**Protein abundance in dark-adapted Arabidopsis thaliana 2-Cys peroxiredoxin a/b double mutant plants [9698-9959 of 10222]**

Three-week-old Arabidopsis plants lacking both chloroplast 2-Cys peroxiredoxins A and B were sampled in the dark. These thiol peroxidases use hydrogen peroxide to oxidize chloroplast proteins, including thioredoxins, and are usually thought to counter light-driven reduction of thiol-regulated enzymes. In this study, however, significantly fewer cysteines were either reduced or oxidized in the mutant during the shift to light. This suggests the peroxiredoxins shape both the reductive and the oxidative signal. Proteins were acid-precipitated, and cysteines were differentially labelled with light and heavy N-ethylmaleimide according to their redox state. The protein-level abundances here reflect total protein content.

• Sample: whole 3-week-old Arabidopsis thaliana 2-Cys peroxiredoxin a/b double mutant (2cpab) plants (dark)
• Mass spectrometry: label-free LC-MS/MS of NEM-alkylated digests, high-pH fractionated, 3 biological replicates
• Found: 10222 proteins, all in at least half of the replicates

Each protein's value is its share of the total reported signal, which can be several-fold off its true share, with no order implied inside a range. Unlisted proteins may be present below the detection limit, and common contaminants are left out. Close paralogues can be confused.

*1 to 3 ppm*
• APC8, Anaphase-promoting complex subunit 8 [A0A1I9LQT2]
• At1g03210, Phenazine biosynthesis PhzC/PhzF protein [A0A1P8ARL5]
• At1g13470, Toxin_10 domain-containing protein [F4HQT8]
• At1g27750, Nucleic acid binding protein [Q8RWY8]
• At2g03030, Disease resistance protein (TIR class), putative [O80617]
• At2g04235, F-box domain-containing protein [A0A1P8B0P2]
• At2g25730, Zinc finger FYVE domain protein [F4ISN0]
• At2g30160, Mitochondrial substrate carrier family protein [O64731]
• At3g02270, eIF-2B GDP-GTP exchange factor subunit epsilon [Q9SRU3]
• At3g06130, Heavy metal transport/detoxification superfamily protein [F4J9P5]
• At3g46920, Kinase superfamily with octicosapeptide/Phox/Bem1p domain-containing protein [A0A1I9LN82]
• At3g48440, Zinc finger CCCH domain-containing protein 43 [Q9STM4]
• At3g56300, Cysteine--tRNA ligase 1, cytoplasmic [Q9LYL3]
• At4g15955, Alpha/beta-Hydrolases superfamily protein [F4JKY3]
• At5g11960, Probable magnesium transporter NIPA9 [Q8RWH8]
• At5g14500, glucose-6-phosphate 1-epimerase [A0A1P8BFM5]
• At5g14600, tRNA (adenine(58)-N(1))-methyltransferase [Q84K50]
• AT5G16890, Exostosin family protein [Q9LFL2]
• AT5G53920, Ribosomal protein L11 methyltransferase-like protein [Q9FN34]
• At5g53970, Probable aminotransferase TAT2 [Q9FN30]
• At5g66330, Leucine-rich repeat (LRR) family protein [Q9FH56]
• BGLU9, Beta-glucosidase 9 [Q9STP4]
• BIG, Auxin transport protein (BIG) [A0A1I9LSK3]
• CCC1, Cation-chloride cotransporter 1 [Q2UVJ5]
• CYP71B19, Cytochrome P450 71B19 [Q9LTM4]
• ERA1, Protein farnesyltransferase subunit beta [A0A1P8BE65]
• FAD3, Acyl-lipid omega-3 desaturase (cytochrome b5), endoplasmic reticulum [P48623]
• GRIK1, Serine/threonine-protein kinase GRIK1 [Q93V58]
• HPGT3, Hydroxyproline O-galactosyltransferase HPGT3 [Q5XEZ1]
• LOH1, TRAM, LAG1 and CLN8 (TLC) lipid-sensing domain containing protein [A0A1I9LTU4]
• LWD2, WD repeat-containing protein LWD2 [Q38960]
• MKD15.20, AT5g23340/MKD15_20 [Q9FMW7]
• MSH6, DNA mismatch repair protein [F4JH76]
• MXC9.22, AT5g12260/MXC9_22 [Q9FMN8]
• PCO5, Plant cysteine oxidase 5 [Q9LXT4]
• RAN2, GTP-binding nuclear protein Ran-2 [P41917]
• STP4, Sugar transport protein 4 [Q39228]
• T10K17.140, Rho GTPase-activating gacO-like protein [Q9M2Q5]
• TIM17-3, Mitochondrial import inner membrane translocase subunit TIM17-3 [Q9LYG1]

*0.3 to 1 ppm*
• A3G2XYLT, Anthocyanidin 3-O-glucoside 2'''-O-xylosyltransferase [Q9LVW3]
• ABCC5, ABC-type xenobiotic transporter [A0A1P8AT08]
• ABCI12, Protein ABCI12, chloroplastic [Q944H2]
• ACL5, Thermospermine synthase ACAULIS5 [Q9S7X6]
• ACT4, Actin-4 [P53494]
• AGK2, guanylate kinase [F4J3E9]
• ALMT5, Aluminum-activated malate transporter 5 [Q93Z29]
• APRL4, 5'-adenylylsulfate reductase-like 4 [Q9SA00]
• ARAC3, Rac-like GTP-binding protein ARAC3 [Q38912]
• ARF8, Auxin response factor 8 [Q9FGV1]
• ARI8, Probable E3 ubiquitin-protein ligase ARI8 [Q8W468]
• ARR7, Two-component response regulator ARR7 [Q9ZWS7]
• ASK1, Shaggy-related protein kinase alpha [P43288]
• At1g01660, RING/U-box superfamily protein [A0A1P8AQW1]
• At1g06350, Delta-9 desaturase-like 4 protein [Q9LMI4]
• At1g06630, F-box/RNI-like superfamily protein [A0A1P8ARQ2]
• At1g11390, Protein kinase superfamily protein [F4I8V6]
• At1g11440, At1g11440 [Q9LPZ0]
• At1g20060, Kinesin-like protein [A0A1P8ATN3]
• At1g20540, Transducin/WD40 repeat-like superfamily protein [Q8RWD8]
• At1g24090, RNase H domain-containing protein [F4I7R5]
• At1g24290, AAA-type ATPase family protein [O48696]
• At1g28710, F1K23.9 [Q9FXJ4]
• At1g30300, At1g30300 [Q6NNG9]
• At1g30320, Remorin family protein [Q9C8G3]
• At1g32780, Alcohol dehydrogenase-like 3 [A1L4Y2]
• At1g51310, tRNA-5-taurinomethyluridine 2-sulfurtransferase [F4I824]
• At1g60890, Phosphatidylinositol 4-phosphate 5-kinase [F4HRM3]
• At1g62010, F8K4.20 protein [O80705]
• At1g64065, Late embryogenesis abundant protein At1g64065 [Q6DST1]
• At1g64180, Intracellular protein transport protein USO1-like protein [F4I5B1]
• At1g65740, Probable F-box protein At1g65740 [Q9SHY1]
• At1g66880, Protein kinase superfamily protein [A0A1P8ANH8]
• At1g67660, Restriction endonuclease, type II-like superfamily protein [F4HTP8]
• At1g68845, Transposase [F4HYZ1]
• At1g70280, NHL domain-containing protein [F4I5D7]
• At1g72910, Similar to part of disease resistance protein [Q9SSN5]
• At1g74770, Zinc ion binding protein [A0A1P8AWE8]
• At1g79640, Protein kinase superfamily protein [A0A1P8AR60]
• At1g80530, Major facilitator superfamily protein [Q9M8M1]
• At2g17320, AT2G17320 protein [B9DH75]
• At2g19130, G-type lectin S-receptor-like serine/threonine-protein kinase At2g19130 [O64477]
• At2g20495, Serine/Threonine-kinase [A0A1P8B2J0]
• At2g21260, At2g21260 [Q9SJV1]
• At2g25520, Probable sugar phosphate/phosphate translocator At2g25520 [Q9SKJ7]
• At2g27340, N-acetylglucosaminylphosphatidylinositol deacetylase [A0A1P8AY92]
• At2g29300, NAD(P)-binding Rossmann-fold superfamily protein [F4IKL5]
• At2g32160, S-adenosyl-L-methionine-dependent methyltransferases superfamily protein [A0A1P8B0Z8]
• At2g33435, RNA-binding (RRM/RBD/RNP motifs) family protein [F4IVU7]
• At2g36470, DUF868 family protein, putative (DUF868) [Q9SJQ8]
• At2g37670, Transducin/WD40 repeat-like superfamily protein [A0A1P8AXU9]
• At2g39400, Alpha/beta-Hydrolases superfamily protein [O80627]
• AT2G42040, Growth-regulating factor [P93743]
• AT3G01450, ARM repeat superfamily protein [Q9SGH3]
• AT3G03880, Sterol O-acyltransferase, putative (DUF1639) [Q84JV8]
• AT3G03940, Protein kinase family protein [Q9SQR8]
• At3g05190, Branched-chain-amino-acid aminotransferase-like protein 1 [Q8W0Z7]
• At3g06035, Uncharacterized GPI-anchored protein At3g06035 [Q84MC0]
• At3g06340, DNAJ heat shock N-terminal domain-containing protein [Q9SQT7]
• At3g09540, Pectin lyase-like superfamily protein [A0A1I9LQU2]
• At3g13225, WW domain-containing protein [F4JC80]
• At3g14200, Chaperone DnaJ-domain superfamily protein [Q9LJG5]
• At3g15890, PTI1-like tyrosine-protein kinase At3g15890 [Q9LSC2]
• At3g17365, S-adenosyl-L-methionine-dependent methyltransferases superfamily protein [F4J554]
• At3g18050, GPI-anchored protein [Q9LV36]
• At3g28510, AAA-ATPase At3g28510 [Q9LH84]
• At3g46490, 2-oxoglutarate (2OG) and Fe(II)-dependent oxygenase superfamily protein [A0A1I9LPN5]
• At3g47830, Putative DNA glycosylase At3g47830 [F4JCQ3]
• At3g60150, NADH dehydrogenase [ubiquinone] 1 alpha subcomplex assembly factor 3 [Q682I4]
• At4g01330, Protein kinase superfamily protein [F4JI10]
• At4g04670, tRNA wybutosine-synthesizing protein 2/3/4 [Q8W4K1]
• At4g04750, Major facilitator superfamily protein [A0A1P8B6H7]
• At4g13150, Transmembrane protein [A0A1P8B589]
• At4g13400, 2-oxoglutarate (2OG) and Fe(II)-dependent oxygenase superfamily protein [A0A1P8B5A3]
• At4g16560, Putative 57 kDa heat shock protein [F4JMH9]
• At4g21570, Organic solute transporter ostalpha protein (DUF300) [A0A1P8B7M3]
• At4g25610, C2H2-like zinc finger protein [F4JTA8]
• At4g26550, Vesicle transport protein [Q2HIG7]
• At4g27020, AT4g27020/F10M23_360 [Q9SZ41]
• At4g32360, Pyridine nucleotide-disulfide oxidoreductase family protein [A0A1P8B7D0]
• At5g05360, Sel1-like repeat-containing protein [A0JPX2]
• At5g09300, Thiamin diphosphate-binding fold (THDP-binding) superfamily protein [F4KCJ8]
• At5g10740, Probable protein phosphatase 2C 69 [Q8LAY8]
• AT5G19670, Exostosin family protein [F4K2K9]
• At5g24990, Enhanced disease resistance-like protein (DUF1336) [Q94AK1]
• At5g26280, TRAF-like family protein [A0A1P8BA53]
• At5g46100, Pentatricopeptide repeat-containing protein At5g46100 [Q9FNL2]
• At5g52280, At5g52280 [Q9FHD1]
• AT5G54200, Similarity to WD-containing protein [Q9FK21]
• At5g59500, Protein C-terminal S-isoprenylcysteine carboxyl O-methyltransferase [A0A1R7T3A3]
• At5g59680, Probable LRR receptor-like serine/threonine-protein kinase At5g59680 [Q9FN93]
• At5g61350, Probable receptor-like protein kinase At5g61350 [Q9FLJ8]
• At5g64500, Probable sphingolipid transporter spinster homolog 2 [Q9FLG8]
• At5g66490, Uncharacterized protein At5g66490 [Q9FJZ0]
• ATBHLH112, Basic helix-loop-helix (BHLH) DNA-binding superfamily protein [F4HVD9]
• ATG18H, Autophagy 18h-like protein [A0A1P8AW11]
• ATG8D, Autophagy-related protein [F4IHC1]
• ATJ1, DNAJ heat shock family protein [A0A1P8APZ8]
• ATML1, Homeobox-leucine zipper protein MERISTEM L1 [Q8RWU4]
• ATMND1, Mnd1 family protein [A0A1P8B8S8]
• ATNEAP1, Spindle pole body component-like protein [F4J8J0]
• AVT6E, Amino acid transporter AVT6E [Q9M8L9]
• B''DELTA, Probable serine/threonine protein phosphatase 2A regulatory subunit B''delta [Q9SLI8]
• B120, Receptor-like serine/threonine-protein kinase [A0A1P8B5P5]
• BIP3, Heat shock 70 kDa protein BIP3 [Q8H1B3]
• BOR3, Probable boron transporter 3 [Q93Z13]
• BPM5, BTB/POZ and MATH domain-containing protein 5 [Q1EBV6]
• BTS, Zinc finger protein BRUTUS [Q8LPQ5]
• CHR11, Chromatin-remodeling protein 11 [F4JAV9]
• CIPK3, non-specific serine/threonine protein kinase [F4IVM7]
• CKB4, Putative casein kinase II subunit beta-4 [O80507]
• CML16, Probable calcium-binding protein CML16 [Q9LI84]
• CNGC11, Cyclic nucleotide-gated channels [A0A1P8B370]
• CNGC8, Putative cyclic nucleotide-gated ion channel 8 [Q9FXH6]
• CPI1, Cyclopropyl isomerase [F4K8Y4]
• CRSH, GTP diphosphokinase [A0A1I9LR76]
• CWINV6, 6-&1-fructan exohydrolase [A0A178UGU8]
• CYP705A21, Cytochrome P450, family 705, subfamily A, polypeptide 21 [F4JDI1]
• CYP71B24, Cytochrome P450 71B24 [Q9LTL8]
• CYP71B29, Cytochrome P450 71B29 [Q9SAE4]
• CYP71B35, Cytochrome P450 71B35 [Q9LIP5]
• CYP81F1, Cytochrome P450 81F1 [O65790]
• CYP81K1, Cytochrome P450, family 81, subfamily K, polypeptide 1 [Q9LXB3]
• CYP86A8, Cytochrome P450 86A8 [O80823]
• DAAR1, At4g02850 [Q66GM9]
• DRAL, Nucleoporin autopeptidase [A0A1P8AN64]
• emb1381, Embryo defective 1381 [F4IQS9]
• emb1967, Forkhead-associated (FHA) domain-containing protein [F4JCV6]
• EMB2076, Pentatricopeptide repeat-containing protein At3g29290 [Q84J46]
• EMBRYO, DNA polymerase [F4KC69]
• ESK1, Xylan O-acetyltransferase 1 [Q9LY46]
• EZA1, Histone-lysine N-methyltransferase EZA1 [Q9ZSM8]
• F28O9.70, UDP-N-acetylglucosamine--dolichyl-phosphate N-acetylglucosaminephosphotransferase [Q9M2M5]
• FMO, Flavin-containing monooxygenase [A0A1P8AP83]
• GA2, Ent-kaur-16-ene synthase, chloroplastic [Q9SAK2]
• GAD1, Glutamate decarboxylase 1 [Q42521]
• GAE3, UDP-glucuronate 4-epimerase 3 [O81312]
• GAUT5, Probable galacturonosyltransferase 5 [Q8RXE1]
• GCR1, G-protein coupled receptor 1 [O04714]
• GLN1-4, Glutamine synthetase cytosolic isozyme 1-4 [Q9FMD9]
• GPAT6, Glycerol-3-phosphate 2-O-acyltransferase 6 [O80437]
• HDA2, Histone deacetylase 2 [Q944K3]
• HEN1, Small RNA 2'-O-methyltransferase [Q9C5Q8]
• HIPP3, Heavy metal transport/detoxification superfamily protein [F4K0H3]
• HRD1B, RING/U-box superfamily protein [A0A1P8ASL9]
• INO80, Chromatin-remodeling ATPase INO80 [A0A1I9LT22]
• INT1, Inositol transporter 1 [Q8VZR6]
• IQD24, IQ-domain 24 [A0A1P8BGZ2]
• JAL4, Jacalin-related lectin 4 [Q9LQ31]
• JAZ10, Protein TIFY [A0A178UE80]
• KCS11, 3-ketoacyl-CoA synthase 11 [O48780]
• LHCB7, Chlorophyll a-b binding protein 7, chloroplastic [Q9C9K1]
• LHT1, Lysine histidine transporter 1 [A0A1R7T3D5]
• MAH20.19, DDT domain-containing protein [F4KB54]
• MBD2.2, HXXXD-type acyl-transferase family protein [Q9FMN6]
• MDF20.6, At5g55620 [Q8LC55]
• MEFG1, Elongation factor G-1, mitochondrial [Q9C641]
• MEFG2, Elongation factor G-2, mitochondrial [F4IW10]
• MEX1, Maltose excess protein 1, chloroplastic [Q9LF50]
• MJB21.15, Maf-like protein [A0A1P8BCG1]
• MJB24.15, AT5g57340/MJB24_15 [Q944M0]
• MKK3, Mitogen-activated protein kinase kinase 3 [O80396]
• MLE2.11, Mediator of RNA polymerase II transcription subunit [A0A1P8BH90]
• MNB8.11, AT5G53050 protein [B9DG68]
• MPK18, Mitogen-activated protein kinase 18 [Q9C5C0]
• MPK9, mitogen-activated protein kinase [A0A1I9LRW0]
• MQB2.27, DNA-directed RNA polymerase III subunit RPC9 [Q7XJ61]
• MQL5.26, Sphingomyelin phosphodiesterase [F4JX48]
• MRS2-1, Magnesium transporter MRS2-1 [Q9S9N4]
• MSL5, Mechanosensitive ion channel protein [F4IWA1]
• MXC9.18, Las1-like family protein [F4JZH9]
• NAGS1, Probable amino-acid acetyltransferase NAGS1, chloroplastic [Q84JF4]
• NMNAT, Nicotinamide/nicotinic acid mononucleotide adenylyltransferase [F4K687]
• NPF2.11, Protein NRT1/ PTR FAMILY 2.11 [Q9LV10]
• NPY3, Phototropic-responsive NPH3 family protein [B3H667]
• NRPC1, DNA-directed RNA polymerase subunit [F4JXF8]
• NRPD2, DNA-directed RNA polymerases IV and V subunit 2 [Q9LK40]
• OPT4, Oligopeptide transporter 4 [Q9FME8]
• PAL4, Phenylalanine ammonia-lyase 4 [Q9SS45]
• PARP2, Poly [ADP-ribose] polymerase [A0A1P8B7C8]
• PCMP-H61, Pentatricopeptide repeat-containing protein At5g66520 [Q9FJY7]
• PCN, Transducin family protein / WD-40 repeat family protein [A8MRY7]
• PDF2, Homeobox-leucine zipper protein PROTODERMAL FACTOR 2 [Q93V99]
• PHB7, Prohibitin-7, mitochondrial [Q9FFH5]
• PHIP1, Phragmoplastin interacting protein 1 [Q9M3B8]
• PIS2, CDP-diacylglycerol--inositol 3-phosphatidyltransferase [F4JTR2]
• PMAT2, Phenolic glucoside malonyltransferase 2 [Q9LRQ8]
• POT4, Potassium transporter 4 [Q9LD18]
• PTF2, Plant-specific TFIIB-related protein PTF2 [O81787]
• RABH1C, Ras-related protein RABH1c [Q9SMR4]
• RH31, DEAD-box ATP-dependent RNA helicase 31 [Q9FFQ1]
• RK1, Receptor kinase 1 [A0A1P8AQZ9]
• RKP, Related to KPC1 [F4IIK4]
• RLP30, Receptor-like protein 30 [Q9MA83]
• ROPGEF3, RHO guanyl-nucleotide exchange factor 3 [A0A1P8B3X4]
• RP2, Pyruvate, phosphate dikinase regulatory protein 2 [Q9MAC9]
• RPP7, Protein RECOGNITION OF PERONOSPORA PARASITICA 7 [Q8W3K0]
• SAC4, Phosphoinositide phosphatase SAC4 [Q7XZU1]
• SCC4, Sister chromatid cohesion protein SCC4 [Q9FGN7]
• SGR6, ARM repeat superfamily protein [A0A178W090]
• SMC2-1, Structural maintenance of chromosomes protein 2-1 [Q9C5Y4]
• SPL2, RING-type E3 ubiquitin transferase [A0A1P8AN81]
• STL2, Probable glycosyltransferase STELLO2 [Q9SCN0]
• SUS4, Sucrose synthase 4 [Q9LXL5]
• TOD1, Alkaline ceramidase TOD1 [Q6DBD7]
• TOM40, Translocase of the outer mitochondrial membrane 40 [A0A1I9LPN4]
• TOPP5, Serine/threonine-protein phosphatase PP1 isozyme 5 [P48485]
• TOZ, Protein TORMOZ EMBRYO DEFECTIVE [Q9LFE2]
• TPS10, Trehalose phosphate synthase [A0A1P8AUV4]
• TSC10A, 3-dehydrosphinganine reductase [A0A1I9LMA8]
• UGT90A1, UDP-glycosyltransferase 90A1 [Q9ZVX4]
• UKL2, Uridine/cytidine kinase UKL1, chloroplastic [Q9LK34]
• UNE18, Oxysterol-binding family protein [A0A1P8BCB9]
• VSR6, Vacuolar-sorting receptor 6 [Q9FYH7]
• WAKL1, Wall-associated receptor kinase-like 1 [Q9S9M5]
• WAKL3, Wall-associated receptor kinase-like 3 [Q9S9M3]
• WAKL5, Wall-associated receptor kinase-like 5 [Q9S9M1]
• WDL3, TPX2 (Targeting protein for Xklp2) protein family [A0A1I9LQY2]
• WIP2, WPP domain-interacting protein 2 [Q9FH18]
• XDH1, Xanthine dehydrogenase 1 [Q8GUQ8]
• XXT1, Xyloglucan 6-xylosyltransferase 1 [Q9LZJ3]
• XYN1, Endo-1,4-beta-xylanase 1 [A0A1P8AWH8]
• ZFWD1, Zinc finger CCCH domain-containing protein 48 [Q9FNZ2]